## Homo sapiens FKBP9 Peptidyl-prolyl cis-trans isomerase FKBP9 (entries 1 to 274 of 824)

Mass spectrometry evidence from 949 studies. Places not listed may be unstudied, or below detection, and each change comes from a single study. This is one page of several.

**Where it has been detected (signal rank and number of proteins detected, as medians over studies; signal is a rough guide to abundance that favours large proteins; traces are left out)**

- bone marrow mesenchymal stromal cells [rank 120 of 4800 (2 studies, 62 to 180)]
- BJ fibroblasts [rank 100 of 2500 (1 study)]
- Tig120 fibroblasts [rank 130 of 3500 (1 study)]
- mesangial cells [rank 220 of 6800 (1 study)]
- HFFF2 cells [rank 230 of 6700 (1 study)]
- dermal fibroblasts [rank 210 of 5300 (10 studies, middle half 170 to 250)]
- synovial fibroblasts [rank 200 of 4100 (2 studies, 120 to 280)]
- SGBS preadipocytes [rank 160 of 2600 (1 study)]
- osteoblasts [rank 270 of 7100 (1 study)]
- cancer-associated fibroblasts [rank 280 of 6700 (2 studies, 230 to 330)]
- hepatic stellate cells [rank 310 of 6400 (1 study)]
- astrocytes (Homo sapiens with Human immunodeficiency virus 1 with Severe acute respiratory syndrome coronavirus 2) [rank 290 of 5600 (1 study)]
- iPSC-derived astrocytes (Homo sapiens with JC polyomavirus) [rank 350 of 7600 (1 study)]
- cultured adipocytes [rank 320 of 6000 (1 study)]
- astrocytes (Homo sapiens with Severe acute respiratory syndrome coronavirus 2) [rank 310 of 5600 (1 study)]
- bone marrow stromal cells [rank 230 of 2800 (2 studies, 180 to 280)]
- olfactory neuroepithelial cells [rank 260 of 2900 (1 study)]
- coronary artery smooth muscle cells [rank 290 of 3600 (2 studies, 240 to 340)]
- testicular peritubular cells [rank 260 of 2600 (2 studies, 220 to 310)]
- fibroblasts (Homo sapiens with Murine respirovirus) [rank 460 of 7300 (1 study)]
- N/TERT-1 keratinocytes [rank 450 of 6900 (1 study)]
- tonsil [rank 420 of 5000 (1 study)]
- skin fibroblasts [rank 380 of 4100 (9 studies, middle half 160 to 390)]
- limbal epithelial stem cells [rank 390 of 4100 (1 study)]
- neuroepithelial stem cells [rank 350 of 3200 (1 study)]
- Hs 578T cells [rank 460 of 5600 (2 studies, 440 to 490)]
- pericytes (Homo sapiens with Severe acute respiratory syndrome coronavirus 2) [rank 510 of 6500 (1 study)]
- fibroblasts [rank 480 of 5700 (6 studies, 46 to 640)]
- foreskin fibroblasts [rank 360 of 3000 (3 studies, 190 to 510)]
- WM239A cells [rank 560 of 7200 (1 study)]
- fibroblasts (Homo sapiens with Human betaherpesvirus 5) [rank 540 of 6900 (1 study)]
- valve interstitial cells [rank 580 of 7600 (1 study)]
- HFFF-TERT fibroblasts [rank 550 of 6900 (2 studies, 510 to 600)]
- HFF-1 cells [rank 460 of 4700 (4 studies, 280 to 1500)]
- pericytes (Homo sapiens with Human immunodeficiency virus 1 with Severe acute respiratory syndrome coronavirus 2) [rank 540 of 6500 (1 study)]
- astrocytes [rank 430 of 4000 (3 studies, 350 to 770)]
- skin tumor [rank 550 of 6500 (1 study)]
- cholangiocytes [rank 600 of 7500 (1 study)]
- pericytes [rank 560 of 6500 (1 study)]
- proximal tubular epithelial cells [rank 570 of 6400 (1 study)]
- HFF-1 cells (Homo sapiens with Human betaherpesvirus 5) [rank 510 of 5100 (1 study)]
- Hs68 cells [rank 240 of 1200 (1 study)]
- placenta barrier model [rank 610 of 7000 (1 study)]
- HFFF-TERT fibroblasts (Homo sapiens with Human betaherpesvirus 5) [rank 610 of 7000 (2 studies, 330 to 890)]
- mesenchymal stem cells [rank 500 of 4800 (4 studies, 430 to 640)]
- brown adipocytes [rank 410 of 3100 (1 study)]
- myoblasts [rank 430 of 3400 (1 study)]
- gingival fibroblasts (Homo sapiens with Human alphaherpesvirus 1) [rank 530 of 5200 (1 study)]
- myoblasts (Homo sapiens with Zika virus) [rank 420 of 3300 (1 study)]
- HFFF-TERT fibroblasts (Homo sapiens with Vaccinia virus) [rank 620 of 6900 (2 studies, 550 to 690)]
- aortic smooth muscle cells [rank 560 of 5300 (1 study)]
- WI-38 cells [rank 380 of 2500 (1 study)]
- blood outgrowth endothelial cells [rank 700 of 8300 (1 study)]
- liver endothelial cells [rank 720 of 8400 (1 study)]
- iPSC-derived astrocytes [rank 650 of 6800 (3 studies, 340 to 700)]
- bone marrow mesenchymal stem cells [rank 500 of 4000 (3 studies, 360 to 750)]
- HFF-1 cells (Homo sapiens with Monkeypox virus) [rank 440 of 3000 (1 study)]
- iPSC-derived endothelial cells [rank 660 of 6700 (1 study)]
- SK-N-SH cells (Homo sapiens with Severe acute respiratory syndrome coronavirus 2) [rank 560 of 4600 (1 study)]
- SK-N-SH cells [rank 480 of 3300 (1 study)]
- MRC-5 cells (Homo sapiens with Simian adenovirus Y25 with Severe acute respiratory syndrome coronavirus 2) [rank 640 of 5900 (1 study)]
- differentiated neurons [rank 470 of 3200 (1 study)]
- myotubes [rank 510 of 3700 (2 studies, 490 to 530)]
- cardiac fibroblasts [rank 480 of 3200 (2 studies, 450 to 510)]
- pancreatic tumor [rank 780 of 8200 (2 studies, 620 to 940)]
- articular chondrocytes [rank 730 of 7200 (1 study)]
- cartilage chondrocytes [rank 490 of 3100 (1 study)]
- BJ-5ta cells [rank 700 of 6400 (1 study)]
- A-498 cells [rank 770 of 7400 (1 study)]
- cervical squamous cell carcinoma cells [rank 710 of 6300 (1 study)]
- NCH82 cells [rank 460 of 2600 (1 study)]
- glioblastoma cells [rank 640 of 5000 (6 studies, 80 to 960)]
- nasal mucosa [rank 570 of 4000 (1 study)]
- RH36 cells [rank 600 of 4300 (1 study)]
- cytotrophoblast progenitor cells [rank 500 of 2900 (1 study)]
- bone marrow stromal stem cells [rank 560 of 3700 (1 study)]
- SK-N-SH cells (Homo sapiens with Japanese encephalitis virus) [rank 520 of 3200 (1 study)]
- midbrain organoids [rank 750 of 6300 (1 study)]
- dermis [rank 460 of 2300 (3 studies, 320 to 470)]
- oral squamous cell carcinoma [rank 650 of 4600 (1 study)]
- lentoid bodies [rank 910 of 8700 (1 study)]
- cardiac endothelial cells [rank 890 of 8400 (1 study)]
- hTERT-BJ-5ta fibroblasts [rank 480 of 2300 (1 study)]
- RCC4 cells [rank 800 of 6300 (1 study)]
- HSMM-C3 cells [rank 640 of 4100 (1 study)]
- SK-N-SH cells (Homo sapiens with West Nile virus) [rank 570 of 3200 (1 study)]
- ReN-derived astrocytes [rank 490 of 2300 (1 study)]
- mammary epithelial and breast cancer cell lines [rank 660 of 4300 (1 study)]
- IMR-90 cells [rank 880 of 7500 (1 study)]
- lung endothelial cells [rank 940 of 8500 (1 study)]
- BT-549 cells [rank 780 of 5900 (4 studies, 690 to 1000)]
- GSC456 glioblastoma stem cells [rank 850 of 7000 (1 study)]
- dental pulp stem cells [rank 680 of 4400 (1 study)]
- KGN cells [rank 660 of 4100 (3 studies, 410 to 810)]
- synovial membrane [rank 860 of 7000 (1 study)]
- aortic endothelial cells [rank 810 of 6100 (2 studies, 550 to 1100)]
- endothelial colony forming cells [rank 960 of 8300 (1 study)]
- differentiated neural progenitor cells [rank 810 of 5900 (1 study)]
- PANC-1 and stellate cell co-culture [rank 500 of 2200 (1 study)]
- bone marrow mesenchymal progenitor cells [rank 630 of 3500 (1 study)]
- choroid plexus organoids [rank 850 of 6300 (1 study)]
- DKFZ-BT66 cells [rank 830 of 5700 (1 study)]
- kidney tubular epithelial cells [rank 1100 of 9200 (1 study)]
- cortex-derived Silk-Ovarioids [rank 270 of 580 (1 study)]
- intestinal epithelial cell monolayers [rank 850 of 5500 (1 study)]
- meibomian gland carcinoma cells [rank 710 of 3800 (1 study)]
- HFFF2 cells (Homo sapiens with Human betaherpesvirus 5) [rank 950 of 6800 (1 study)]
- HFFF-TERT fibroblasts (Homo sapiens with human cytomegalovirus) [rank 880 of 5800 (1 study)]
- HFF cells infected with parasites (Toxoplasma gondii with Homo sapiens) [rank 740 of 4000 (1 study)]
- ARPE-19 cells [rank 960 of 6600 (2 studies, 870 to 1000)]
- GAMG cells [rank 990 of 7000 (2 studies, 970 to 1000)]
- KM12C cells [rank 980 of 6800 (1 study)]
- liver sinusoidal endothelial cells [rank 980 of 6800 (1 study)]
- endometrial stromal cells [rank 420 of 1300 (1 study)]
- BT40 cells [rank 810 of 4600 (1 study)]
- kidney endothelial cells [rank 1100 of 8500 (1 study)]
- MD55A3 cells [rank 1100 of 7700 (1 study)]
- medulla-derived Silk-Ovarioids [rank 290 of 580 (1 study)]
- coronary artery endothelial cells [rank 760 of 3900 (4 studies, 540 to 1600)]
- skeletal muscle myotubes [rank 710 of 3400 (2 studies, 640 to 790)]
- RD cells [rank 1100 of 7700 (2 studies, 960 to 1200)]
- 3D bone model [rank 710 of 3300 (1 study)]
- fibroblastic foci [rank 560 of 2000 (2 studies, 560 to 570)]
- pancreatic neuroendocrine neoplasm [rank 1100 of 7000 (1 study)]
- KM12SM cells [rank 1000 of 6700 (1 study)]
- DKFZ-BT40 cells [rank 960 of 5600 (1 study)]
- SW620 cells [rank 1000 of 6700 (4 studies, 770 to 1800)]
- SCC-25 cells [rank 730 of 3300 (1 study)]
- epidermis of skin equivalent [rank 780 of 3700 (1 study)]
- iPSC-derived cardioids [rank 880 of 4600 (1 study)]
- temporal artery [rank 850 of 4200 (1 study)]
- ovarian carcinoma [rank 880 of 4400 (1 study)]
- MRC-5 cells [rank 790 of 3500 (3 studies, 570 to 1400)]
- U-87 MG cells [rank 1200 of 7900 (2 studies, 720 to 1700)]
- MelJuSo cells [rank 1100 of 6700 (1 study)]
- osteosarcoma cells [rank 1100 of 7100 (1 study)]
- pancreatic duct-like organoids [rank 980 of 5200 (2 studies, 660 to 1300)]
- BT-20 cells [rank 1200 of 8100 (1 study)]
- SW1463 cells [rank 1300 of 8600 (1 study)]
- stem cell-derived cardiomyocyte aggregates [rank 860 of 4000 (1 study)]
- HBLAK cells [rank 680 of 2400 (1 study)]
- gastric cancer cell lines [rank 1200 of 7500 (1 study)]
- CaOV3 cells [rank 980 of 5000 (1 study)]
- HUVEC [rank 1100 of 6500 (5 studies, 930 to 1800)]
- 1321N1 cells [rank 1500 of 11000 (1 study)]
- AC16 cells (Homo sapiens with Severe acute respiratory syndrome coronavirus 2) [rank 940 of 4400 (1 study)]
- A2780 cells [rank 1200 of 7300 (3 studies, 1200 to 1700)]
- brain endothelial cells [rank 1300 of 8500 (1 study)]
- SNU-C5 cells [rank 1300 of 8000 (1 study)]
- SNU-C5 cells (Homo sapiens with Escherichia coli) [rank 1400 of 9100 (1 study)]
- Calu-3 cells [rank 1200 of 7400 (2 studies, 870 to 1600)]
- T24 cells [rank 1300 of 7700 (2 studies, 870 to 1700)]
- femoral artery [rank 880 of 3600 (1 study)]
- 1411H cells [rank 660 of 2100 (1 study)]
- skin [rank 870 of 3600 (8 studies, middle half 670 to 1400)]
- stem cell-derived islets [rank 1000 of 4700 (1 study)]
- bronchial epithelial cells [rank 1100 of 5500 (1 study)]
- A549-ACE2 cells (Homo sapiens with Severe acute respiratory syndrome coronavirus 2) [rank 1100 of 6000 (2 studies, 930 to 1300)]
- A549-ACE2 cells [rank 1100 of 6000 (2 studies, 800 to 1500)]
- bile duct [rank 1000 of 4600 (1 study)]
- A549-hACE2 cells [rank 1200 of 6700 (1 study)]
- iPSC-derived skeletal muscle cells [rank 510 of 1200 (1 study)]
- SF188 cells [rank 800 of 2800 (1 study)]
- ovarian tumor [rank 1300 of 7300 (3 studies, 1100 to 1300)]
- OMM2.3 cells [rank 870 of 3300 (1 study)]
- thoracic aorta [rank 1300 of 6800 (1 study)]
- HGEK-16 gingival keratinocytes (Homo sapiens with Aggregatibacter aphrophilus with Aggregatibacter actinomycetemcomitans) [rank 890 of 3300 (1 study)]
- Hep3B2.1-7 cells [rank 1300 of 6600 (1 study)]
- HGEK-16 gingival keratinocytes [rank 860 of 3100 (1 study)]
- SNU-387 cells [rank 1200 of 6300 (2 studies, 880 to 1600)]
- HGEK-16 gingival keratinocytes (Homo sapiens with Aggregatibacter aphrophilus) [rank 900 of 3300 (1 study)]
- pancreatic stellate cells [rank 810 of 2600 (2 studies, 220 to 1400)]
- A549-hACE2 cells (Homo sapiens with Severe acute respiratory syndrome coronavirus 2) [rank 1300 of 6700 (1 study)]
- melanoma [rank 1400 of 7300 (3 studies, 860 to 1600)]
- brain microvascular endothelial cells [rank 1100 of 4900 (5 studies, 990 to 1800)]
- AGS cells [rank 1200 of 5300 (3 studies, 950 to 1200)]
- dermal microvascular endothelial cells [rank 1300 of 6700 (2 studies, 570 to 2000)]
- MEL202 R625G-DEG cells [rank 1400 of 7900 (1 study)]
- aortic valve [rank 990 of 3800 (1 study)]
- adipose-derived stem cells [rank 900 of 3100 (1 study)]
- SCC13 cells [rank 1100 of 4400 (1 study)]
- HK-2 cells (Homo sapiens with Severe acute respiratory syndrome coronavirus 2) [rank 1100 of 4300 (1 study)]
- NCI-H23 cells [rank 1300 of 6100 (2 studies, 920 to 1600)]
- iPSC-derived cardiomyocytes [rank 1300 of 6100 (6 studies, 1000 to 1700)]
- dermal lymphatic endothelial cells [rank 1100 of 4600 (1 study)]
- bronchial epithelial cells (Homo sapiens with Severe acute respiratory syndrome-related coronavirus) [rank 1200 of 5400 (1 study)]
- U251 cells [rank 1200 of 5400 (3 studies, 700 to 1900)]
- 1BR3-hTERT cells [rank 1400 of 7400 (1 study)]
- NCI-H1568 cells [rank 1400 of 7200 (1 study)]
- head and neck squamous cell carcinoma tumor [rank 1600 of 9200 (1 study)]
- tumor [rank 1300 of 6200 (1 study)]
- BEAS-2B cells [rank 1200 of 5100 (2 studies)]
- renal proximal tubular epithelial cells [rank 1500 of 7500 (1 study)]
- fibroblasts (Homo sapiens with human cytomegalovirus) [rank 1400 of 6600 (1 study)]
- KYSE-270 cells [rank 1500 of 8300 (1 study)]
- HK-2 cells [rank 1200 of 4600 (2 studies, 810 to 1500)]
- CuFi-5 cells [rank 1000 of 3700 (1 study)]
- liver spheroids [rank 1300 of 5900 (1 study)]
- HGEK-16 gingival keratinocytes (Homo sapiens with Aggregatibacter actinomycetemcomitans) [rank 980 of 3300 (1 study)]
- PEO1 cells [rank 1400 of 6300 (1 study)]
- LPS141 cells [rank 1400 of 6600 (1 study)]
- bronchial epithelial cells (Homo sapiens with Severe acute respiratory syndrome coronavirus 2) [rank 1300 of 5400 (1 study)]
- enteroids [rank 1400 of 6300 (1 study)]
- luminal progenitor cells [rank 1300 of 5800 (1 study)]
- cardiac organoids [rank 1300 of 5200 (2 studies, 1200 to 1300)]
- granulosa cells [rank 1100 of 4000 (4 studies, 700 to 1300)]
- pleura [rank 1300 of 5500 (1 study)]
- BT-474 cells [rank 1400 of 6100 (3 studies, 1300 to 1800)]
- breast [rank 1100 of 4200 (4 studies, 630 to 1400)]
- carotid atherosclerotic plaque [rank 1200 of 4400 (1 study)]
- iPSC-derived neural cells [rank 1600 of 8300 (1 study)]
- HLE-B3 cells [rank 1200 of 4600 (1 study)]
- renal proximal tubular epithelial cells (Homo sapiens with BK polyomavirus) [rank 1500 of 7500 (1 study)]
- SU.86.86 cells [rank 1600 of 7900 (1 study)]
- PC-3 cells [rank 1400 of 5800 (10 studies, middle half 960 to 1800)]
- HT-29 cells [rank 1500 of 7500 (5 studies, 710 to 2800)]
- urothelial cells [rank 1600 of 7500 (1 study)]
- K029A cells [rank 1500 of 6600 (1 study)]
- tumor pericytes [rank 1400 of 5600 (1 study)]
- A549 cells [rank 1400 of 6300 (27 studies, middle half 1200 to 1700)]
- H441 cells [rank 1600 of 7700 (2 studies)]
- adipocytes [rank 1100 of 3700 (2 studies, 870 to 1300)]
- HD-MB03 cells [rank 1200 of 4300 (2 studies, 880 to 1500)]
- retinal pigment epithelium [rank 1500 of 7100 (1 study)]
- UPMM3 cells [rank 1000 of 3200 (1 study)]
- urothelial cells (Homo sapiens with BK polyomavirus) [rank 1600 of 7500 (1 study)]
- TIG-3 cells [rank 1500 of 6700 (1 study)]
- metastatic pancreatic ductal adenocarcinoma tumor [rank 1500 of 7000 (1 study)]
- H226 cells [rank 1000 of 3100 (1 study)]
- keratinocytes [rank 1200 of 4000 (5 studies, 260 to 2100)]
- cardiac microtissue [rank 1100 of 3300 (1 study)]
- LS1034 cells [rank 1600 of 7900 (1 study)]
- SK-OV-3 cells [rank 1200 of 4400 (4 studies, 1100 to 1800)]
- interventricular septum [rank 1400 of 5400 (1 study)]
- colorectal adenoma [rank 1300 of 5200 (2 studies, 770 to 1900)]
- lung [rank 1600 of 7300 (4 studies, 1200 to 2000)]
- MCF10A cells [rank 1500 of 6800 (6 studies, 1000 to 1900)]
- Panc-1 cells [rank 1400 of 5900 (7 studies, 1100 to 1800)]
- OKF6/TERT1 cells [rank 1200 of 4100 (1 study)]
- Huh7 cells (Homo sapiens with SARS coronavirus) [rank 1500 of 6500 (1 study)]
- iPSC-derived retinal pigment epithelium [rank 1600 of 7600 (1 study)]
- neural stem cells [rank 1700 of 8400 (2 studies, 1300 to 2200)]
- patient-derived tumoroids [rank 1500 of 6600 (1 study)]
- A549-ACE2 cells (Homo sapiens with Severe acute respiratory syndrome-related coronavirus) [rank 1400 of 5700 (1 study)]
- cancer cell lines [rank 1600 of 6900 (2 studies, 1100 to 2000)]
- SW1990 cells [rank 1600 of 7000 (1 study)]
- dermal interstitial fluid [rank 570 of 900 (1 study)]
- iPSC-derived myoblasts [rank 1400 of 5700 (1 study)]
- PNT1A cells [rank 1400 of 5300 (1 study)]
- iPSC-derived midbrain dopaminergic neurons [rank 1600 of 6800 (2 studies, 670 to 2500)]
- SaOS-2 cells [rank 1400 of 5400 (2 studies, 1000 to 1800)]
- SH-SY5Y cells [rank 1700 of 7500 (12 studies, middle half 1300 to 2200)]
- menstrual blood-derived mesenchymal stem cells [rank 690 of 1300 (1 study)]
- EBC-1 cells [rank 1400 of 5000 (2 studies, 1200 to 1500)]
- SNU-423 cells [rank 1600 of 6600 (1 study)]
- high-grade glioma [rank 1100 of 3500 (2 studies, 710 to 1600)]
- SW1710 cells [rank 980 of 2500 (1 study)]
- KURAMOCHI cells [rank 1400 of 5100 (1 study)]
- HAP1 cells [rank 1600 of 7100 (10 studies, middle half 1600 to 2500)]
- A431 cells [rank 1700 of 7900 (3 studies, 660 to 2500)]
- A549 cells (Homo sapiens with Simian adenovirus Y25 with Severe acute respiratory syndrome coronavirus 2) [rank 1600 of 6400 (1 study)]
- AsPC-1 cells [rank 1400 of 5300 (2 studies, 830 to 2000)]
- OV231 cells [rank 1700 of 7200 (1 study)]
- liver metastasis [rank 1700 of 7000 (1 study)]
- UPMM2 cells [rank 1100 of 3000 (1 study)]
- BE(2)-C cells [rank 1700 of 7400 (1 study)]
- Ishikawa cells [rank 1500 of 5400 (2 studies, 1300 to 1600)]
- brain organoids (Homo sapiens with Oropouche virus) [rank 1400 of 5200 (1 study)]
- gingival epithelial cells [rank 680 of 1100 (1 study)]
- KM12L4a cells [rank 1500 of 5600 (1 study)]
- jejunal enteroids [rank 1700 of 6700 (1 study)]
- BeWo b30 cells [rank 1300 of 4000 (1 study)]
- U2OS cells [rank 1600 of 6000 (14 studies, middle half 1300 to 2400)]
- breast cell lines [rank 980 of 2300 (1 study)]